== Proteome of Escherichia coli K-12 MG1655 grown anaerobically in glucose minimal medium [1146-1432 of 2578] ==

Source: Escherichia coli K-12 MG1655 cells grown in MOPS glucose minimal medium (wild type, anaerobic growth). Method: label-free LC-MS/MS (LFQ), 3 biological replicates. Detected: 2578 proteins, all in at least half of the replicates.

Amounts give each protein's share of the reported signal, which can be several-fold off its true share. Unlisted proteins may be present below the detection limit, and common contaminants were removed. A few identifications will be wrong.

Rank	Gene	Accession	Protein	Amount (ppm)	Found in
1146	yegP	Q8FG00	UPF0339 protein YegP	54	3/3
1147	creA	P0AE92	Protein CreA	54	3/3
1148	alaC	P77434	Glutamate-pyruvate aminotransferase AlaC	54	3/3
1149	yciK	A0A0H2V6Y9	Hypothetical oxidoreductase yciK	54	3/3
1150	ibpA	P0C056	Small heat shock protein IbpA	53	3/3
1151	rlmJ	P37634	Ribosomal RNA large subunit methyltransferase J	53	3/3
1152	dedD	P09549	Cell division protein DedD	53	3/3
1153	rna	P21338	Ribonuclease I	53	3/3
1154	dmsB	P18776	Anaerobic dimethyl sulfoxide reductase chain B	53	3/3
1155	yjjA	P18390	Uncharacterized protein YjjA	53	3/3
1156	yrfF	P45800	Putative membrane protein IgaA homolog	52	3/3
1157	yjaG	P32680	Uncharacterized protein YjaG	52	3/3
1158	yjiA	P24203	Zinc chaperone YjiA	52	3/3
1159	pdxK	Q8FFB5	Pyridoxine/pyridoxal/pyridoxamine kinase	52	3/3
1160	ycaR	P0AAZ8	UPF0434 protein YcaR	52	3/3
1161	dtd	P0A6M5	D-aminoacyl-tRNA deacylase	52	3/3
1162	edd	P0ADF6	Phosphogluconate dehydratase	52	3/3
1163	yciH	P08245	Uncharacterized protein YciH	52	3/3
1164	iraP	Q8FKE1	Anti-adapter protein IraP	51	3/3
1165	yhjE	P37643	Inner membrane metabolite transport protein YhjE	51	3/3
1166	ygdI	P65293	Uncharacterized lipoprotein YgdI	51	3/3
1167	ptrA	Q8CVS2	Protease 3	51	3/3
1168	ftsI	P0AD68	Peptidoglycan D,D-transpeptidase FtsI	51	3/3
1169	dnaX	P06710	DNA polymerase III subunit tau	51	3/3
1170	yicH	P31433	AsmA family protein YicH	51	3/3
1171	ytfB	P39310	Cell division protein YtfB	51	3/3
1172	mgsA	Q8FJ74	Methylglyoxal synthase	51	3/3
1173	fumC	Q8FHA7	Fumarate hydratase class II	51	3/3
1174	ddlB	Q8FL63	D-alanine--D-alanine ligase B	51	3/3
1175	yhfA	P0ADX2	Protein YhfA	51	3/3
1176	glpK	Q8FBC3	Glycerol kinase	51	3/3
1177	kbl	P0AB77	2-amino-3-ketobutyrate coenzyme A ligase	50	3/3
1178	gsk	P0AEW7	Guanosine-inosine kinase	50	3/3
1179	wecC	P27829	UDP-N-acetyl-D-mannosamine dehydrogenase	50	3/3
1180	rcsC	A0A0H2VBC5	Sensor histidine kinase RcsC	49	3/3
1181	hemC	P06983	Porphobilinogen deaminase	49	3/3
1182	sufC	P77499	Probable ATP-dependent transporter SufC	49	3/3
1183	yphC	P77360	Uncharacterized zinc-type alcohol dehydrogenase-like protein YphC	49	3/3
1184	pliG	P76002	Inhibitor of g-type lysozyme	49	3/3
1185	fepE	P26266	Ferric enterobactin transport protein FepE	49	3/3
1186	dsbA	P0A4L5	Thiol:disulfide interchange protein DsbA	49	3/3
1187	hcxB	P30178	Hydroxycarboxylate dehydrogenase B	49	3/3
1188	obgE	P42641	GTPase ObgE/CgtA	49	3/3
1189	crl	Q8FKM4	Sigma factor-binding protein Crl	49	3/3
1190	rsd	Q8FB76	Regulator of sigma D	49	3/3
1191	topB	P14294	DNA topoisomerase 3	49	3/3
1192	secG	P0AGA0	Protein-export membrane protein SecG	49	3/3
1193	fadR	P0A8V7	Fatty acid metabolism regulator protein	49	3/3
1194	ucpA	P37440	Oxidoreductase UcpA	49	3/3
1195	asmA	P28249	Protein AsmA	49	3/3
1196	wbbK	P37751	Putative glycosyltransferase WbbK	49	3/3
1197	uxuA	P24215	Mannonate dehydratase	48	3/3
1198	zinT	P76344	Metal-binding protein ZinT	48	2/3
1199	radA	P24554	DNA repair protein RadA	48	3/3
1200	nlpI	P0AFB2	Lipoprotein NlpI	48	3/3
1201	aas	P31119	Bifunctional protein Aas	48	3/3
1202	sufA	P77667	Iron-sulfur cluster assembly protein SufA	48	3/3
1203	coaA	P0A6I4	Pantothenate kinase	48	3/3
1204	rnpA	Q8FBV5	Ribonuclease P protein component	48	3/3
1205	cusF	Q8CWA3	Cation efflux system protein CusF	48	3/3
1206	yahJ	P77554	Uncharacterized protein YahJ	47	3/3
1207	ubiU	P45527	Ubiquinone biosynthesis protein UbiU	47	3/3
1208	yaiL	P51024	Uncharacterized protein YaiL	47	3/3
1209	erfK	A0A0H2V9U4	Protein erfK/srfK	47	3/3
1210	c1572	A0A0H2V6W1	Putative capsid assembly protein of prophage	47	3/3
1211	murB	P08373	UDP-N-acetylenolpyruvoylglucosamine reductase	46	3/3
1212	mppA	A0A0H2V8B1	Periplasmic murein peptide-binding protein	46	3/3
1213	btuB	Q8CVJ0	Vitamin B12 transporter BtuB	46	3/3
1214	ribA	Q8FHU5	GTP cyclohydrolase-2	46	3/3
1215	c0335	A0A0H2V6D8	PTS EIIB type-2 domain-containing protein	46	3/3
1216	rpoN	P24255	RNA polymerase sigma-54 factor	46	3/3
1217	otsB	P31678	Trehalose-6-phosphate phosphatase	46	3/3
1218	dut	P06968	Deoxyuridine 5'-triphosphate nucleotidohydrolase	45	3/3
1219	yidR	P31455	Uncharacterized protein YidR	45	3/3
1220	serB	A0A0H2VFI3	Phosphoserine phosphatase	45	3/3
1221	htpX	P65812	Protease HtpX	45	3/3
1222	yaeO	A0A0H2V484	Protein rof	45	3/3
1223	dgcQ	P76330	Probable diguanylate cyclase DgcQ	45	3/3
1224	rsmE	P0AGL8	Ribosomal RNA small subunit methyltransferase E	45	3/3
1225	tar	P07017	Methyl-accepting chemotaxis protein II	45	3/3
1226	cmoA	Q8FGQ6	Carboxy-S-adenosyl-L-methionine synthase	45	3/3
1227	malE	A0A0H2VCY6	Maltodextrin-binding protein	45	3/3
1228	arnB	P77690	UDP-4-amino-4-deoxy-L-arabinose--oxoglutarate aminotransferase	45	3/3
1229	ahr	P27250	Aldehyde reductase Ahr	44	3/3
1230	ruvB	Q8FGR3	Holliday junction branch migration complex subunit RuvB	44	3/3
1231	rlmM	Q8FEE5	Ribosomal RNA large subunit methyltransferase M	44	3/3
1232	ydcY	P64456	Uncharacterized protein YdcY	44	3/3
1233	rspR	P0ACM2	HTH-type transcriptional repressor RspR	44	3/3
1234	rarA	P0AAZ5	Replication-associated recombination protein A	44	3/3
1235	pal	P0A912	Peptidoglycan-associated lipoprotein	44	3/3
1236	fdx	A0A0H2V9F9	2Fe-2S ferredoxin	44	3/3
1237	mlrA	P33358	HTH-type transcriptional regulator MlrA	44	3/3
1238	ldcA	P76008	Murein tetrapeptide carboxypeptidase	44	3/3
1239	mog	P0AF03	Molybdopterin adenylyltransferase	43	3/3
1240	yfgL	A0A0H2V9M1	Outer membrane protein assembly factor BamB	43	3/3
1241	patD	P77674	Gamma-aminobutyraldehyde dehydrogenase	43	3/3
1242	gltL	A0A0H2V794	Glutamate/aspartate transport ATP-binding protein gltL	43	3/3
1243	lolA	P61317	Outer-membrane lipoprotein carrier protein	43	3/3
1244	mukF	Q8FJA4	Chromosome partition protein MukF	43	3/3
1245	prsX	P62089	HTH-type transcriptional regulator PrsX	43	3/3
1246	yfaY	P77808	NMN amidohydrolase-like protein YfaY	43	3/3
1247	dinJ	Q47150	Antitoxin DinJ	43	3/3
1248	pstB	P0AAH1	Phosphate import ATP-binding protein PstB	43	3/3
1249	yebY	A0A0H2V7Y8	Periplasmic or exported protein	43	3/3
1250	dapF	P0A6K1	Diaminopimelate epimerase	43	3/3
1251	mreC	A0A0H2VB59	Cell shape-determining protein MreC	43	3/3
1252	symE	P39394	Toxic protein SymE	42	3/3
1253	queF	Q8FEF7	NADPH-dependent 7-cyano-7-deazaguanine reductase	42	3/3
1254	ytfN	A0A0H2VGA3	Translocation and assembly module TamB C-terminal domain-containing protein	42	3/3
1255	ybjQ	P0A8C2	UPF0145 protein YbjQ	42	3/3
1256	mioC	P03817	Protein MioC	42	3/3
1257	cspB	A0A0H2V9S9	Cold shock-like protein cspB	42	3/3
1258	thiF	P30138	Sulfur carrier protein ThiS adenylyltransferase	42	3/3
1259	ybjI	P75809	5-amino-6-(5-phospho-D-ribitylamino)uracil phosphatase YbjI	41	3/3
1260	cydC	P23886	Glutathione/L-cysteine transport system ATP-binding/permease protein CydC	41	3/3
1261	ung	Q8FF08	Uracil-DNA glycosylase	41	3/3
1262	yfdH	P77293	Prophage bactoprenol glucosyl transferase homolog	41	3/3
1263	dcuR	P59338	Transcriptional regulatory protein DcuR	41	3/3
1264	qorA	P28304	Quinone oxidoreductase 1	41	3/3
1265	pdxA	P19624	4-hydroxythreonine-4-phosphate dehydrogenase	41	3/3
1266	slmA	Q8FC86	Nucleoid occlusion factor SlmA	41	3/3
1267	queC	Q8FKA4	7-cyano-7-deazaguanine synthase	41	3/3
1268	rpmI	P0A7Q1	Large ribosomal subunit protein bL35	40	3/3
1269	kpsT	A0A0H2VAR2	KpsT protein	40	3/3
1270	c2424	A0A0H2V8D5	Putative peptide synthetase	40	3/3
1271	tsaE	P0AF67	tRNA threonylcarbamoyladenosine biosynthesis protein TsaE	40	3/3
1272	rsmD	P0ADY0	Ribosomal RNA small subunit methyltransferase D	40	3/3
1273	rnlA	P52129	mRNA endoribonuclease toxin LS	40	3/3
1274	wbbJ	P37750	Putative lipopolysaccharide biosynthesis O-acetyl transferase WbbJ	40	3/3
1275	xseA	P04994	Exodeoxyribonuclease 7 large subunit	40	3/3
1276	murI	Q8FB89	Glutamate racemase	40	3/3
1277	mltA	P0A935	Membrane-bound lytic murein transglycosylase A	40	3/3
1278	ubiI	P25535	2-octaprenylphenol hydroxylase	40	3/3
1279	thiH	A0A0H2VD98	2-iminoacetate synthase	40	3/3
1280	sbcB	A0A0H2VAY0	Exodeoxyribonuclease I	39	3/3
1281	cpoB	P45955	Cell division coordinator CpoB	39	3/3
1282	lpxC	P0A726	UDP-3-O-acyl-N-acetylglucosamine deacetylase	39	3/3
1283	yciW	P76035	Uncharacterized protein YciW	39	3/3
1284	ydgJ	A0A0H2V7I3	Hypothetical oxidoreductase ydgJ	39	3/3
1285	djlA	Q8FL94	Co-chaperone protein DjlA	39	3/3
1286	ybgK	A0A0H2V5Z3	Carboxyltransferase domain-containing protein	39	3/3
1287	yeiG	P33018	S-formylglutathione hydrolase YeiG	39	3/3
1288	fadL	P10384	Long-chain fatty acid transport protein	39	3/3
1289	emtA	P0C960	Endo-type membrane-bound lytic murein transglycosylase A	38	3/3
1290	osmC	P0C0L2	Peroxiredoxin OsmC	38	3/3
1291	sufI	A0A0H2VDJ6	Cell division protein FtsP	38	3/3
1292	ubiF	P75728	3-demethoxyubiquinol 3-hydroxylase	38	3/3
1293	uvrD	P03018	DNA helicase II	38	3/3
1294	rseP	P0AEH1	Regulator of sigma-E protease RseP	38	3/3
1295	yeaY	P0AA92	Uncharacterized lipoprotein YeaY	38	3/3
1296	cydD	P29018	Glutathione/L-cysteine transport system ATP-binding/permease protein CydD	38	3/3
1297	gppA	Q8FBR0	Guanosine-5'-triphosphate,3'-diphosphate pyrophosphatase	38	3/3
1298	msrB	P0A747	Peptide methionine sulfoxide reductase MsrB	38	3/3
1299	aroE	Q8FD18	Shikimate dehydrogenase (NADP(+))	38	3/3
1300	hemH	Q8FK83	Ferrochelatase	38	3/3
1301	ppsR	P0A8A5	Phosphoenolpyruvate synthase regulatory protein	38	3/3
1302	yibF	P0ACA2	Uncharacterized GST-like protein YibF	38	3/3
1303	lrhA	A0A0H2V9A1	Probable HTH-type transcriptional regulator LrhA	38	3/3
1304	matP	Q8FJ81	Macrodomain Ter protein	37	3/3
1305	csrD	P13518	RNase E specificity factor CsrD	37	3/3
1306	macA	A0A0H2V5R5	Macrolide export protein MacA	37	3/3
1307	yciA	P0A8Z1	Acyl-CoA thioester hydrolase YciA	37	3/3
1308	racR	P76062	DNA-binding transcriptional repressor RacR	37	3/3
1309	hha	P0ACE4	Hemolysin expression-modulating protein Hha	37	3/3
1310	ycaO	P75838	Ribosomal protein S12 methylthiotransferase accessory factor YcaO	37	3/3
1311	yobA	P0AA58	Protein YobA	37	3/3
1312	intC	A0A0H2VCE0	Putative prophage integrase	37	3/3
1313	rlmF	P75782	Ribosomal RNA large subunit methyltransferase F	37	3/3
1314	basR	A0A0H2VDK2	Transcriptional Regulatory protein basR/pmrA	37	3/3
1315	yajD	P0AAQ3	Putative HNH nuclease YajD	37	3/3
1316	rluF	P32684	Dual-specificity RNA pseudouridine synthase RluF	37	3/3
1317	yhbO	P45470	Protein/nucleic acid deglycase 2	37	3/3
1318	truB	P60341	tRNA pseudouridine synthase B	37	3/3
1319	amyA	A0A0H2V829	Cytoplasmic alpha-amylase	36	3/3
1320	ybhB	P12994	UPF0098 protein YbhB	36	3/3
1321	tmk	Q8FIN9	Thymidylate kinase	36	3/3
1322	rlmG	P42596	Ribosomal RNA large subunit methyltransferase G	36	3/3
1323	lysP	P25737	Lysine-specific permease LysP	36	3/3
1324	hfq	P0A6X4	RNA-binding protein Hfq	36	3/3
1325	tolA	P19934	Tol-Pal system protein TolA	36	3/3
1326	uxaC	P0A8G4	Uronate isomerase	36	3/3
1327	yfbT	A0A0H2V958	Protein yfbT	36	3/3
1328	amiB	A0A0H2VDK5	N-acetylmuramoyl-L-alanine amidase AmiB	36	3/3
1329	rffG	P27830	dTDP-glucose 4,6-dehydratase 2	36	3/3
1330	moaE	A0A0H2V5E8	Molybdopterin synthase catalytic subunit	36	3/3
1331	cusS	Q8FK37	Sensor histidine kinase CusS	36	3/3
1332	ugd	Q8FG45	UDP-glucose 6-dehydrogenase	36	3/3
1333	c1091	A0A0H2V7X6	endopeptidase La	36	3/3
1334	rfbC	P37745	dTDP-4-dehydrorhamnose 3,5-epimerase	35	3/3
1335	rbsD	Q8FBS4	D-ribose pyranase	35	3/3
1336	letB	P76272	Lipophilic envelope-spanning tunnel protein B	35	3/3
1337	ygeA	P03813	Broad specificity amino-acid racemase YgeA	35	3/3
1338	yfcH	A0A0H2V929	Sugar nucleotide epimerase	35	3/3
1339	mlaA	P76506	Intermembrane phospholipid transport system lipoprotein MlaA	35	3/3
1340	fdhE	Q8FBE8	Protein FdhE	35	3/3
1341	tatB	P69425	Sec-independent protein translocase protein TatB	35	3/3
1342	baeR	P69229	Transcriptional regulatory protein BaeR	35	3/3
1343	yjeJ	A0A0H2VDV1	YjeJ protein	35	3/3
1344	loiP	P25894	Metalloprotease LoiP	35	3/3
1345	nudC	P32664	NAD-capped RNA hydrolase NudC	35	3/3
1346	rph	P66679	Ribonuclease PH	35	3/3
1347	dacB	P24228	D-alanyl-D-alanine carboxypeptidase DacB	35	3/3
1348	envC	P37690	Murein hydrolase activator EnvC	35	3/3
1349	ygjR	A0A0H2VCN3	Hypothetical oxidoreductase ygjR	34	3/3
1350	nadR	P27278	Trifunctional NAD biosynthesis/regulator protein NadR	34	3/3
1351	metR	A0A0H2VCX2	HTH-type transcriptional regulator MetR	34	3/3
1352	ynfD	P76172	Uncharacterized protein YnfD	34	3/3
1353	gmhB	P63228	D-glycero-beta-D-manno-heptose-1,7-bisphosphate 7-phosphatase	34	3/3
1354	prkB	P0AEX5	Probable phosphoribulokinase	34	3/3
1355	recD	A0A0H2VCM0	RecBCD enzyme subunit RecD	34	3/3
1356	ppiA	P0AFL4	Peptidyl-prolyl cis-trans isomerase A	34	3/3
1357	modF	P31060	ABC transporter ATP-binding protein ModF	34	3/3
1358	hxpA	P77625	Hexitol phosphatase A	34	3/3
1359	yjgM	P39337	Uncharacterized N-acetyltransferase YjgM	34	3/3
1360	yedF	P0AA32	Putative sulfur carrier protein YedF	34	3/3
1361	bfr	P0ABD4	Bacterioferritin	34	3/3
1362	cbl	A0A0H2V8C7	Transcriptional regulator cbl	33	3/3
1363	nudF	Q93K97	ADP-ribose pyrophosphatase	33	3/3
1364	lptG	P0ADC7	Lipopolysaccharide export system permease protein LptG	33	3/3
1365	puuE	P50457	4-aminobutyrate aminotransferase PuuE	33	3/3
1366	yfeY	P76537	Uncharacterized protein YfeY	33	3/3
1367	psiF	P0AFM5	Phosphate starvation-inducible protein PsiF	33	3/3
1368	sufS	P77444	Cysteine desulfurase	33	3/3
1369	ftsX	P0AC31	Cell division protein FtsX	33	3/3
1370	yecA	P0AD05	Uncharacterized protein YecA	33	3/3
1371	ybdL	A0A0H2V538	Hypothetical aminotransferase ybdL	33	3/3
1372	sstT	Q8FDE0	Serine/threonine transporter SstT	33	3/3
1373	c0503	A0A0H2V4R7	Fructokinase	33	3/3
1374	sseB	P0AFZ1	Protein SseB	33	3/3
1375	ypfJ	P64430	Uncharacterized protein YpfJ	32	3/3
1376	tolR	P0ABV7	Tol-Pal system protein TolR	32	3/3
1377	recJ	A0A0H2VCR3	Single-stranded-DNA-specific exonuclease RecJ	32	3/3
1378	nmpC	A0A0H2V8X7	Outer membrane porin protein nmpC	32	3/3
1379	trmD	P0A874	tRNA (guanine-N(1)-)-methyltransferase	32	3/3
1380	tabA	P0AF96	Toxin-antitoxin biofilm protein TabA	32	3/3
1381	gcl	P0AEP7	Glyoxylate carboligase	32	3/3
1382	arnC	Q8FFM2	Undecaprenyl-phosphate 4-deoxy-4-formamido-L-arabinose transferase	32	3/3
1383	yebE	A0A0H2V862	Inner membrane protein yebE	32	3/3
1384	waaA	P0AC76	3-deoxy-D-manno-octulosonic acid transferase	32	3/3
1385	garR	P0ABQ3	2-hydroxy-3-oxopropionate reductase	32	3/3
1386	kup	P63184	Low affinity potassium transport system protein Kup	32	3/3
1387	tsaD	P05852	tRNA N6-adenosine threonylcarbamoyltransferase	31	3/3
1388	yddE	A0A0H2V7A2	PhzF family isomerase	31	3/3
1389	fabR	P0ACU5	HTH-type transcriptional repressor FabR	31	3/3
1390	yncE	P76116	Uncharacterized protein YncE	31	3/3
1391	alr	P0A6B4	Alanine racemase, biosynthetic	31	3/3
1392	yecD	P0ADI7	Isochorismatase family protein YecD	31	3/3
1393	zur	P0AC51	Zinc uptake regulation protein	31	3/3
1394	prpC	P31660	2-methylcitrate synthase	31	3/3
1395	amiA	P36548	N-acetylmuramoyl-L-alanine amidase AmiA	30	3/3
1396	agaR	P0ACK3	Putative aga operon transcriptional repressor	30	3/3
1397	thiL	P0AGG1	Thiamine-monophosphate kinase	30	3/3
1398	proP	P0C0L7	Proline/betaine transporter	30	3/3
1399	rbsK	P0A9J6	Ribokinase	30	3/3
1400	mdoB	Q8FA73	Phosphoglycerol transferase I	30	3/3
1401	tamA	P0ADE4	Translocation and assembly module subunit TamA	30	3/3
1402	nanR	Q8FD57	HTH-type transcriptional repressor NanR	30	3/3
1403	rsmB	P36929	Ribosomal RNA small subunit methyltransferase B	29	3/3
1404	iscA	P0AAC9	Iron-binding protein IscA	29	3/3
1405	dbpA	P21693	ATP-dependent RNA helicase DbpA	29	3/3
1406	yafJ	Q47147	Putative glutamine amidotransferase YafJ	29	3/3
1407	plsC	P26647	1-acyl-sn-glycerol-3-phosphate acyltransferase	29	3/3
1408	deoR	P0ACK6	Deoxyribose operon repressor	29	3/3
1409	lapA	P0ACV4	Lipopolysaccharide assembly protein A	29	3/3
1410	queE	P64554	7-carboxy-7-deazaguanine synthase	29	3/3
1411	yqjG	P42620	Glutathionyl-hydroquinone reductase YqjG	29	3/3
1412	yccF	P0AB12	Inner membrane protein YccF	29	3/3
1413	gntR	P0ACP6	HTH-type transcriptional regulator GntR	29	3/3
1414	sdaB	P30744	L-serine dehydratase 2	29	3/3
1415	hexR	P46118	HTH-type transcriptional regulator HexR	29	3/3
1416	lacI	P03023	Lactose operon repressor	28	3/3
1417	cysE	P0A9D5	Serine acetyltransferase	28	3/3
1418	putA	P09546	Bifunctional protein PutA	28	3/3
1419	yebF	Q8CVZ5	Protein YebF	28	3/3
1420	yhbW	P0ADV6	Luciferase-like monooxygenase	28	3/3
1421	yjeF	A0A0H2VDW3	Bifunctional NAD(P)H-hydrate repair enzyme	28	3/3
1422	trmL	P0AGJ8	tRNA (cytidine(34)-2'-O)-methyltransferase	28	3/3
1423	ycbB	P22525	Probable L,D-transpeptidase YcbB	28	3/3
1424	cysG	P0AEA8	Siroheme synthase	28	3/3
1425	grxA	P68688	Glutaredoxin 1	27	3/3
1426	hycE	P16431	Formate hydrogenlyase subunit 5	27	3/3
1427	iscR	P0AGK9	HTH-type transcriptional regulator IscR	27	3/3
1428	thiM	Q8FFY0	Hydroxyethylthiazole kinase	27	3/3
1429	tdh	Q8FCA2	L-threonine 3-dehydrogenase	27	3/3
1430	ybdG	P0AAT4	Mechanosensing system component YbdG	27	3/3
1431	nsrR	P0AF64	HTH-type transcriptional repressor NsrR	27	3/3
1432	dcuA	P0ABN6	C4-dicarboxylate transporter DcuA	27	3/3